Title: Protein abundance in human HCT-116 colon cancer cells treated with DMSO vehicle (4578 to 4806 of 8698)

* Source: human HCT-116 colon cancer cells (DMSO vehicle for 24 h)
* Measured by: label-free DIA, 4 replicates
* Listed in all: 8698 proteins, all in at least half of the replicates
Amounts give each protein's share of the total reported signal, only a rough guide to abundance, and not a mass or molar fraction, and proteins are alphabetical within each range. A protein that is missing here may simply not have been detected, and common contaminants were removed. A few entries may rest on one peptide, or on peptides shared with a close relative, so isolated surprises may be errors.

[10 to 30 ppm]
* Acyl-CoA-binding domain-containing protein 5 (ACBD5) [Q5T8D3]
* Adrenocortical dysplasia protein homolog (ACD) [Q96AP0]
* Peroxisomal acyl-coenzyme A oxidase 3 (ACOX3) [O15254]
* Probable inactive tRNA-specific adenosine deaminase-like protein 3 (ADAT3) [Q96EY9]
* Protein argonaute-1 (AGO1) [Q9UL18]
* 1-acyl-sn-glycerol-3-phosphate acyltransferase beta (AGPAT2) [O15120]
* AMP deaminase 3 (AMPD3) [Q01432]
* Archaemetzincin-2 (AMZ2) [Q86W34]
* Anaphase-promoting complex subunit 5 (ANAPC5) [Q9UJX4]
* Ankyrin repeat domain-containing protein 40 (ANKRD40) [Q6AI12]
* Ankyrin repeat domain-containing protein 50 (ANKRD50) [Q9ULJ7]
* AP-1 complex subunit gamma-like 2 (AP1G2) [O75843]
* Rho GTPase-activating protein 32 (ARHGAP32) [A7KAX9]
* Rho guanine nucleotide exchange factor 4 (ARHGEF4) [Q9NR80]
* AT-rich interactive domain-containing protein 3A (ARID3A) [Q99856]
* Activating transcription factor 7-interacting protein 1 (ATF7IP) [Q6VMQ6]
* Renin receptor (ATP6AP2) [O75787]
* Cell death regulator Aven (AVEN) [Q9NQS1]
* 2-oxoisovalerate dehydrogenase subunit beta, mitochondrial (BCKDHB) [P21953]
* Bcl-2-like protein 1 (BCL2L1) [Q07817]
* BEN domain-containing protein 3 (BEND3) [Q5T5X7]
* Serine hydrolase BPHL (BPHL) [Q86WA6]
* UPF0235 protein C15orf40 (C15orf40) [Q8WUR7]
* E3 SUMO-protein ligase CBX4 (CBX4) [O00257]
* Cell division cycle protein 16 homolog (CDC16) [Q13042]
* Cell division cycle-associated 7-like protein (CDCA7L) [Q96GN5]
* Cyclin-dependent kinase 12 (CDK12) [Q9NYV4]
* CDK5 regulatory subunit-associated protein 2 (CDK5RAP2) [Q96SN8]
* Centrosomal protein of 55 kDa (CEP55) [Q53EZ4]
* CLIP-associating protein 2 (CLASP2) [O75122]
* H(+)/Cl(-) exchange transporter 7 (CLCN7) [P51798]
* Claudin-4 (CLDN4/CLDN3) [O14493]
* Claudin-7 (CLDN7) [O95471]
* Dual specificity protein kinase CLK3 (CLK3) [P49761]
* Calmin (CLMN) [Q96JQ2]
* Conserved oligomeric Golgi complex subunit 6 (COG6) [Q9Y2V7]
* Collagen alpha-1(XVIII) chain (COL18A1) [P39060]
* COMM domain-containing protein 10 (COMMD10) [Q9Y6G5]
* Ubiquinone biosynthesis O-methyltransferase, mitochondrial (COQ3) [Q9NZJ6]
* Cytochrome c oxidase subunit 6A1, mitochondrial (COX6A1) [P12074]
* Cytochrome c oxidase subunit 6C (COX6C) [P09669]
* Copine-2 (CPNE2) [Q96FN4]
* Rootletin (CROCC) [Q5TZA2]
* Very large A-kinase anchor protein (CRYBG3) [Q68DQ2]
* Chondroitin sulfate proteoglycan 4 (CSPG4) [Q6UVK1]
* Alpha-catulin (CTNNAL1) [Q9UBT7]
* CTTNBP2 N-terminal-like protein (CTTNBP2NL) [Q9P2B4]
* CUE domain-containing protein 2 (CUEDC2) [Q9H467]
* Homeobox protein cut-like 1 (CUX1) [P39880]
* Cytohesin-3 (CYTH3/CYTH1/CYTH2) [O43739]
* Protein DENND6A (DENND6A) [Q8IWF6]
* Microprocessor complex subunit DGCR8 (DGCR8) [Q8WYQ5]
* Putative pre-mRNA-splicing factor ATP-dependent RNA helicase DHX32 (DHX32) [Q7L7V1]
* Kinetochore-associated protein DSN1 homolog (DSN1) [Q9H410]
* E3 ubiquitin-protein ligase DTX3L (DTX3L) [Q8TDB6]
* Evolutionarily conserved signaling intermediate in Toll pathway, mitochondrial (ECSIT) [Q9BQ95]
* Mitochondrial enolase superfamily member 1 (ENOSF1) [Q7L5Y1]
* Bis(5'-adenosyl)-triphosphatase ENPP4 (ENPP4) [Q9Y6X5]
* Exocyst complex component 1 (EXOC1) [Q9NV70]
* Protein phosphatase EYA3 (EYA3) [Q99504]
* Tissue factor (F3) [P13726]
* FAS-associated death domain protein (FADD) [Q13158]
* Acyl-CoA (8-3)-desaturase (FADS1) [O60427]
* F-box only protein 6 (FBXO6) [Q9NRD1]
* FHF complex subunit HOOK-interacting protein 1B (FHIP1B) [Q8N612]
* FH1/FH2 domain-containing protein 1 (FHOD1) [Q9Y613]
* Focadhesin (FOCAD) [Q5VW36]
* Forkhead box protein C1 (FOXC1) [Q12948]
* DNA replication complex GINS protein PSF3 (GINS3) [Q9BRX5]
* mRNA export factor GLE1 (GLE1) [Q53GS7]
* Glucocorticoid modulatory element-binding protein 1 (GMEB1) [Q9Y692]
* Bifunctional UDP-N-acetylglucosamine 2-epimerase/N-acetylmannosamine kinase (GNE) [Q9Y223]
* Golgin subfamily B member 1 (GOLGB1) [Q14789]
* GPALPP motifs-containing protein 1 (GPALPP1) [Q8IXQ4]
* G protein-regulated inducer of neurite outgrowth 1 (GPRIN1) [Q7Z2K8]
* GRIP1-associated protein 1 (GRIPAP1) [Q4V328]
* G2 and S phase-expressed protein 1 (GTSE1) [Q9NYZ3]
* Hydroxyacylglutathione hydrolase, mitochondrial (HAGH) [Q16775]
* HAUS augmin-like complex subunit 8 (HAUS8) [Q9BT25]
* Protein deacetylase HDAC6 (HDAC6) [Q9UBN7]
* Holliday junction recognition protein (HJURP) [Q8NCD3]
* Biotin--protein ligase (HLCS) [P50747]
* Protein Hook homolog 2 (HOOK2) [Q96ED9]
* Interleukin-27 receptor subunit alpha (IL27RA) [Q6UWB1]
* SOSS complex subunit C (INIP) [Q9NRY2]
* Interferon regulatory factor 3 (IRF3) [Q14653]
* Uncharacterized protein KIAA1143 (KIAA1143) [Q96AT1]
* Uncharacterized protein KIAA1671 (KIAA1671) [Q9BY89]
* Krueppel-like factor 16 (KLF16) [Q9BXK1]
* Outer kinetochore KNL1 complex subunit KNL1 (KNL1) [Q8NG31]
* Galectin-related protein (LGALSL) [Q3ZCW2]
* DNA ligase 4 (LIG4) [P49917]
* VIP36-like protein (LMAN2L) [Q9H0V9]
* Lon protease homolog 2, peroxisomal (LONP2) [Q86WA8]
* Volume-regulated anion channel subunit LRRC8C (LRRC8C) [Q8TDW0]
* Transcription factor MafG (MAFG) [O15525]
* Mannosyl-oligosaccharide 1,2-alpha-mannosidase IB (MAN1A2) [O60476]
* Mitogen-activated protein kinase 12 (MAPK12) [P53778]
* Microtubule-associated protein RP/EB family member 3 (MAPRE3) [Q9UPY8]
* Myocyte-specific enhancer factor 2D (MEF2D) [Q14814]
* Hepatocyte growth factor receptor (MET) [P08581]
* tRNA N(3)-cytidine methyltransferase METTL2B (METTL2B/METTL2A) [Q6P1Q9]
* Muskelin (MKLN1) [Q9UL63]
* CDK-activating kinase assembly factor MAT1 (MNAT1) [P51948]
* Protein MON2 homolog (MON2) [Q7Z3U7]
* Myelin protein zero-like protein 2 (MPZL2) [O60487]
* rRNA methyltransferase 1, mitochondrial (MRM1) [Q6IN84]
* 5-taurinomethyluridine-[tRNA] synthase subunit MTO1, mitochondrial (MTO1) [Q9Y2Z2]
* Mevalonate kinase (MVK) [Q03426]
* N-alpha-acetyltransferase 20 (NAA20) [P61599]
* Alpha-N-acetylgalactosaminidase (NAGA) [P17050]
* N-acetylglucosamine-1-phosphodiester alpha-N-acetylglucosaminidase (NAGPA) [Q9UK23]
* Nibrin (NBN) [O60934]
* Cytoplasmic protein NCK2 (NCK2) [O43639]
* Nuclear receptor coactivator 3 (NCOA3) [Q9Y6Q9]
* Protein NDRG2 (NDRG2) [Q9UN36]
* Arginine-hydroxylase NDUFAF5, mitochondrial (NDUFAF5) [Q5TEU4]
* NF-kappa-B inhibitor beta (NFKBIB) [Q15653]
* Nicotinamide/nicotinic acid mononucleotide adenylyltransferase 1 (NMNAT1) [Q9HAN9]
* Prolyl 3-hydroxylase 1 (P3H1) [Q32P28]
* Paralemmin-1 (PALM) [O75781]
* Partitioning defective 6 homolog gamma (PARD6G/PARD6B) [Q9BYG4]
* Progesterone receptor (PGR) [P06401]
* Phosphorylated adapter RNA export protein (PHAX) [Q9H814]
* Phosphatidylinositol 4-kinase type 2-alpha (PI4K2A) [Q9BTU6]
* E3 SUMO-protein ligase PIAS4 (PIAS4) [Q8N2W9]
* GPI-anchor transamidase (PIGK) [Q92643]
* Phosphatidylinositol 4-phosphate 5-kinase type-1 gamma (PIP5K1C/PIP5K1A) [O60331]
* Cytoplasmic phosphatidylinositol transfer protein 1 (PITPNC1) [Q9UKF7]
* E3 ubiquitin-protein ligase Praja-2 (PJA2) [O43164]
* Plakophilin-4 (PKP4) [Q99569]
* Cytosolic phospholipase A2 (PLA2G4A) [P47712]
* Protein O-glucosyltransferase 2 (POGLUT2) [Q6UW63]
* Protein O-glucosyltransferase 3 (POGLUT3) [Q7Z4H8]
* DNA-directed RNA polymerase I subunit RPA43 (POLR1F) [Q3B726]
* Periphilin-1 (PPHLN1) [Q8NEY8]
* Proline-rich protein PRCC (PRCC) [Q92733]
* cAMP-dependent protein kinase catalytic subunit beta (PRKACB) [P22694]
* Serine/threonine-protein kinase D3 (PRKD3/PRKD1/PRKD2) [O94806]
* Proline and serine-rich protein 2 (PROSER2) [Q86WR7]
* Pre-mRNA-splicing factor 18 (PRPF18) [Q99633]
* Proline-rich protein 11 (PRR11) [Q96HE9]
* Prostasin (PRSS8) [Q16651]
* Homologous-pairing protein 2 homolog (PSMC3IP) [Q9P2W1]
* Prostaglandin reductase 3 (PTGR3) [Q8N4Q0]
* Tyrosine-protein phosphatase non-receptor type 12 (PTPN12) [Q05209]
* Tyrosine-protein phosphatase non-receptor type 9 (PTPN9) [P43378]
* Pituitary tumor-transforming gene 1 protein-interacting protein (PTTG1IP) [P53801]
* tRNA pseudouridine(38/39) synthase (PUS3) [Q9BZE2]
* tRNA pseudouridine synthase-like 1 (PUSL1) [Q8N0Z8]
* Pyridine nucleotide-disulfide oxidoreductase domain-containing protein 1 (PYROXD1) [Q8WU10]
* KH domain-containing RNA-binding protein QKI (QKI) [Q96PU8]
* R3H and coiled-coil domain-containing protein 1 (R3HCC1) [Q9Y3T6]
* Ras-related protein Rab-12 (RAB12) [Q6IQ22]
* Ras-related protein Rab-7L1 (RAB29/RAB38) [O14966]
* Ras-related protein Rab-5B (RAB5B) [P61020]
* Rab GTPase-activating protein 1 (RABGAP1) [Q9Y3P9]
* Retinol dehydrogenase 10 (RDH10) [Q8IZV5]
* DNA-binding protein REPIN1 (REPIN1) [Q9BWE0]
* Refilin-B (RFLNB) [Q8N5W9]
* Ribonuclease H2 subunit C (RNASEH2C) [Q8TDP1]
* E3 ubiquitin-protein ligase RNF187 (RNF187) [Q5TA31]
* Retinitis pigmentosa 9 protein (RP9) [Q8TA86]
* Putative RNA polymerase II subunit B1 CTD phosphatase RPAP2 (RPAP2) [Q8IXW5]
* Ribulose-phosphate 3-epimerase (RPE) [Q96AT9]
* Ribosomal protein S6 kinase beta-2 (RPS6KB2) [Q9UBS0]
* Mitochondrial mRNA pseudouridine synthase RPUSD3 (RPUSD3) [Q6P087]
* Serine/Arginine-related protein 53 (RSRC1) [Q96IZ7]
* NAD(P)H oxidoreductase RTN4IP1, mitochondrial (RTN4IP1) [Q8WWV3]
* Myotubularin-related protein 5 (SBF1) [O95248]
* Protein transport protein Sec24D (SEC24D) [O94855]
* Selenoprotein H (SELENOH) [Q8IZQ5]
* Selenoprotein S (SELENOS) [Q9BQE4]
* Sigma non-opioid intracellular receptor 1 (SIGMAR1) [Q99720]
* Nucleotide exchange factor SIL1 (SIL1) [Q9H173]
* Mothers against decapentaplegic homolog 1 (SMAD1) [Q15797]
* Serine/threonine-protein kinase SMG1 (SMG1) [Q96Q15]
* Smoothelin (SMTN) [P53814]
* Sorting nexin-8 (SNX8) [Q9Y5X2]
* Kunitz-type protease inhibitor 1 (SPINT1) [O43278]
* Squalene monooxygenase (SQLE) [Q14534]
* START domain-containing protein 10 (STARD10) [Q9Y365]
* Stromal interaction molecule 2 (STIM2) [Q9P246]
* STAGA complex 65 subunit gamma (SUPT7L) [O94864]
* TGF-beta-activated kinase 1 and MAP3K7-binding protein 1 (TAB1) [Q15750]
* Transcription initiation factor TFIID subunit 7 (TAF7) [Q15545]
* RISC-loading complex subunit TARBP2 (TARBP2) [Q15633]
* Protein TASOR (TASOR) [Q9UK61]
* TBC1 domain family member 24 (TBC1D24) [Q9ULP9]
* Transcription factor 12 (TCF12) [Q99081]
* Transcription factor Dp-1 (TFDP1) [Q14186]
* Threonine synthase-like 1 (THNSL1) [Q8IYQ7]
* THO complex subunit 5 (THOC5) [Q13769]
* Tight junction protein 2 (TJP2) [Q9UDY2]
* Transmembrane protein 11, mitochondrial (TMEM11) [P17152]
* Transmembrane protein 256 (TMEM256) [Q8N2U0]
* Transmembrane protein 35B (TMEM35B) [Q8NCS4]
* Trimeric intracellular cation channel type B (TMEM38B) [Q9NVV0]
* DGAT1/2-independent enzyme synthesizing storage lipids (TMEM68) [Q96MH6]
* Thiol S-methyltransferase TMT1B (TMT1B) [Q6UX53]
* Tumor necrosis factor receptor superfamily member 10A (TNFRSF10A) [O00220]
* Trophoblast glycoprotein (TPBG) [Q13641]
* EKC/KEOPS complex subunit TPRKB (TPRKB) [Q9Y3C4]
* Trafficking protein particle complex subunit 9 (TRAPPC9) [Q96Q05]
* E3 ubiquitin-protein ligase TRIM56 (TRIM56) [Q9BRZ2]
* TELO2-interacting protein 2 (TTI2) [Q6NXR4]
* Tubulin--tyrosine ligase (TTL) [Q8NG68]
* Tumor suppressor candidate 2 (TUSC2) [O75896]
* Regulator of nonsense transcripts 3B (UPF3B) [Q9BZI7]
* Ubiquinol-cytochrome c reductase complex assembly factor 1 (UQCC1) [Q9NVA1]
* Ubiquinol-cytochrome c reductase complex assembly factor 2 (UQCC2) [Q9BRT2]
* Vesicle transport protein USE1 (USE1) [Q9NZ43]
* Ubiquitin carboxyl-terminal hydrolase 13 (USP13) [Q92995]
* Ubiquitin carboxyl-terminal hydrolase 22 (USP22) [Q9UPT9]
* Ubiquitin carboxyl-terminal hydrolase 24 (USP24) [Q9UPU5]
* Ubiquitin carboxyl-terminal hydrolase 48 (USP48) [Q86UV5]
* Something about silencing protein 10 (UTP3) [Q9NQZ2]
* Intermembrane lipid transfer protein VPS13B (VPS13B) [Q7Z7G8]
* Vacuolar protein sorting-associated protein 26B (VPS26B) [Q4G0F5]
* Integrator complex assembly factor WDR73 (WDR73) [Q6P4I2]
* Zinc finger and BTB domain-containing protein 21 (ZBTB21) [Q9ULJ3]
* Zinc finger CCCH-type antiviral protein 1-like (ZC3HAV1L) [Q96H79]
* Zinc finger CCHC domain-containing protein 9 (ZCCHC9) [Q8N567]
* AN1-type zinc finger protein 6 (ZFAND6) [Q6FIF0]
* Zinc finger CCCH-type with G patch domain-containing protein (ZGPAT) [Q8N5A5]
* E3 SUMO-protein ligase ZNF451 (ZNF451) [Q9Y4E5]
* Zinc finger protein 587 (ZNF587) [Q96SQ5]
* Zinc finger protein 787 (ZNF787) [Q6DD87]
* Zinc-regulated GTPase metalloprotein activator 1F (ZNG1F) [Q4V339]